Protein YIPF1 (YIPF1) in Homo sapiens [Q9Y548]

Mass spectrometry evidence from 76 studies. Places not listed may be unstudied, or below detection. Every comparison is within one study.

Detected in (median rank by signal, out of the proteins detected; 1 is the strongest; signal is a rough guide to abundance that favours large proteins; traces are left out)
  IMR-90 cells | no. 2800 of 7500 (1 study)
  prostate cancer organoids | no. 3500 of 7100 (1 study)
  LPS141 cells | no. 3500 of 6600 (1 study)
  A431 cells | no. 3800 of 7900 (1 study)
  monocyte-derived macrophages | no. 3700 of 6300 (2 studies, 3100 to 4200)
  SK-MEL-2 cells | no. 4100 of 8000 (1 study)
  microglia | no. 4000 of 7200 (1 study)
  BLM cells | no. 4200 of 7700 (1 study)
  MCF7 cells | no. 4200 of 7500 (4 studies, 3900 to 4200)
  NCI-H1975 cells | no. 4300 of 7900 (1 study)
  SK-MEL-147 cells | no. 4300 of 8000 (1 study)
  leukemic stem/progenitor cells | no. 4400 of 7800 (1 study)
  A549 cells | no. 4500 of 8100 (3 studies, 4400 to 4900)
  embryonic stem cells | no. 4900 of 9200 (2 studies, 3700 to 6100)
  mobilized peripheral blood CD34+ cells | no. 4600 of 8300 (1 study)
  HepG2 cells | no. 4600 of 8000 (6 studies, 3700 to 5700)
  HEK293 cells | no. 4600 of 7800 (6 studies, 2000 to 7500)
  U2OS cells | no. 4900 of 8700 (3 studies, 4800 to 5600)
  NCI-H2030 cells | no. 4700 of 7900 (1 study)
  induced pluripotent stem cells | no. 4700 of 7900 (4 studies, 4300 to 5100)
  K562 cells | no. 4600 of 7500 (1 study)
  RKO cells | no. 4700 of 7400 (1 study)
  T47D cells | no. 4500 of 6900 (1 study)
  fibroblasts | no. 4700 of 7600 (1 study)
  placenta barrier model | no. 4600 of 7000 (1 study)
  induced neurons | no. 4800 of 7600 (1 study)
  BT-549 cells | no. 4600 of 7000 (1 study)
  cancer-associated fibroblasts | no. 4400 of 6400 (1 study)
  iPSC-derived cardiac cells | no. 4600 of 6800 (1 study)
  iPSC-derived dopaminergic neurons | no. 5300 of 8800 (1 study)
  mammary xenograft tumor (Homo sapiens with Mus musculus) | no. 5100 of 8100 (1 study)
  TT cells | no. 5100 of 8100 (1 study)
  NCI-H929 cells | no. 5300 of 8500 (1 study)
  iPSC-derived cardiomyocytes | no. 5400 of 8800 (2 studies, 4600 to 6200)
  SUM159PT cells | no. 4900 of 7200 (1 study)
  MDA-MB-231 cells | no. 4900 of 7000 (1 study)
  ovarian tumor | no. 5600 of 8900 (1 study)
  HCT116 cells | no. 5600 of 8700 (3 studies, 4900 to 5800)
  Huh7 cells | no. 5800 of 9000 (2 studies, 4300 to 7200)
  HEK293T cells | no. 5700 of 8700 (2 studies, 4900 to 6400)
  HaCaT cells | no. 5600 of 8400 (1 study)
  A375 cells | no. 5700 of 8500 (2 studies, 5600 to 5800)
  colorectal tumor | no. 6200 of 10000 (1 study)
  SW480 cells | no. 5800 of 8500 (1 study)
  MDA-MB-468 cells | no. 6700 of 11000 (1 study)
  embryoid bodies | no. 6200 of 8900 (1 study)
  SK-MEL-28 cells | no. 7400 of 11000 (1 study)

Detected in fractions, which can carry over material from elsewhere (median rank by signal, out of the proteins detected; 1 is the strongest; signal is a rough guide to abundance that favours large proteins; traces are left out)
  A549 cells, late endosomes (Homo sapiens with Influenza A virus) | no. 950 of 7200 (1 study)
  A549 cells, early endosomes (Homo sapiens with Influenza A virus) | no. 1200 of 7400 (1 study)

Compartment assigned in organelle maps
  Golgi apparatus, including endosome and lysosome | HCC827 cells, MCF7 cells, NCI-H322 cells, U251 cells
  endoplasmic reticulum (UniProt gives Golgi and late endosome membrane) | iNeurons

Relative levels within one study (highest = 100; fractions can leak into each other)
  HCC1419 cells 100, MCF7 cells 56, T47D cells 51, HCC1143 cells 51, down to MDA-MB-157 cells 37
  MDA-MB-468 cells 100, MDA-MB-453 cells 82, SUM185PE cells 46, MDA-MB-231 cells 45, down to HCC1937 cells 34
  LPS141 cells 100, A431 cells 81, Jurkat cells 74, MCF7 cells 74, down to K562 cells 42
  fractions of HEK293T cells: REEP5-positive ER membrane vesicles 100, microsomes 20, whole 5
  fractions of MDA-MB-231 cells: motile vesicles 100, large extracellular vesicles 84, small extracellular vesicles 64, blebbisomes 50

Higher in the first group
  human HEK293T cells | MG132 vs DMSO in cysteine-free medium | 2.2x (n=4)
  day-12 induced neurons derived from human H9 embryonic stem cells | ATG12 knockout vs wild type | 1.5x (n=3)
  day-12 induced neurons derived from human H9 embryonic stem cells | Torin vs untreated, in quintuple ER-phagy receptor knockout | 1.4x (n=3)
  human iPSC-derived cells carrying doxycycline-inducible NGN2, cultured feeder-free | day 14 of neuronal induction vs undifferentiated iPSCs | 1.6x (n=3)
  human Ff-I01 iPSCs differentiated into hepatocyte-like cells in 2D culture | day 13 of differentiation vs day 0 iPSCs | 1.9x (n=3)
  human Ff-I01 iPSCs differentiated into hepatocyte-like cells in 2D culture | day 17 of differentiation vs day 0 iPSCs | 3x (n=2)
  human Ff-I01 iPSCs differentiated into hepatocyte-like cells in 2D culture | day 21 of differentiation vs day 0 iPSCs | 3x (n=3)
  liver tissue from patients with hepatocellular carcinoma | hepatocellular carcinoma tumor vs adjacent non-tumor tissue | 1.5x (n=124)
  human LNCaP prostate cancer cells vs human RWPE-1 benign prostate epithelial cells | LNCaP prostate cancer cells vs benign RWPE-1 cells, both in MEM | 1.6x (n=3)
  human LNCaP cells grown in charcoal-stripped serum medium | 10 nM R1881 vs ethanol vehicle | 3.1x (n=3)
  monocyte-derived myeloid cells from healthy human blood donors | CAF-induced MDSC vs immature dendritic cells | quantified only in CAF-induced MDSC (n=3)
  human OCI-Ly18 diffuse large B cell lymphoma cells | DOT1L inhibitor plus EZH2 inhibitor vs DMSO | 1.6x (n=4)
  human PANC-1 pancreatic cancer cells | RMC-7977 (168 h) vs DMSO | 1.8x (n=3)
  human PaTu-8902 pancreatic cancer cells | 5 uM brequinar (24 h) vs DMSO | 1.4x (n=3)
  in vitro differentiated human SGBS adipocytes | 10 µM TBBPA vs DMSO (8 days) | 1.9x (n=4)
  human SH-SY5Y neuroblastoma cells | differentiation for 10 days vs undifferentiated, wild type | 2.9x (n=3)
  human UM-Chor1 chordoma cells expressing Cas9 | TBXT-inhibiting DARPin D4 vs control DARPin E3_5, both with non-targeting sgRNA | 1.5x (n=3)
  human VCaP prostate cancer cells after 2 days in hormone-deprived medium | 1 nM R1881 for 14 h vs DMSO | 2.3x (n=3)
  human VCaP prostate cancer cells after 2 days in hormone-deprived medium | 1 nM R1881 for 28 h vs DMSO | 4.2x (n=3)

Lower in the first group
  immature hepatocytes (day 16 of differentiation) derived from human embryonic stem cells | HNF4A DNA-binding domain deletion vs wild type, at day 16 | quantified only in Day 16 WT (n=4)
  human induced pluripotent stem cell-derived retinal pigment epithelium monolayers | 12 h after enzymatic dissociation vs undissociated monolayer | 1.7x (n=3)
  human induced pluripotent stem cell-derived retinal pigment epithelium monolayers | 48 h after enzymatic dissociation vs undissociated monolayer | 1.3x (n=3)
  human RWPE-1 benign prostate epithelial cells | KSFM vs MEM culture medium in RWPE-1 cells | 1.6x (n=3)

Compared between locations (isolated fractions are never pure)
  extracellular vesicles from human MDA-MB-231 breast cancer cells | MoVes vs small EVs | 1.6x higher (n=3)

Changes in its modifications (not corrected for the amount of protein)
  S43 phosphorylation (Q9Y548): human BL-2 Burkitt lymphoma cells | 30 min anti-IgM stimulation vs unstimulated, both with DMSO solvent | 1.6x higher (n=2)
  S43 phosphorylation (Q9Y548): human OVCAR5 ovarian cancer cells | cisplatin for 24 h vs untreated, V5-CT45 cells | quantified only in CT45 cisplatin 24h (n=4)
  S43 phosphorylation (Q9Y548): human pluripotent stem cells differentiating into cerebral organoids | 8 days vs 0 min of differentiation | 1.3x higher (n=4)
  S47 phosphorylation (Q9Y548): human BL-2 Burkitt lymphoma cells | 30 min anti-IgM stimulation vs unstimulated, both with DMSO solvent | 1.7x higher (n=2)
  S47 phosphorylation (Q9Y548): human SW-480 colorectal adenocarcinoma cells | LB-100 (4 µM, 12 h) vs untreated | 1.6x higher (n=4)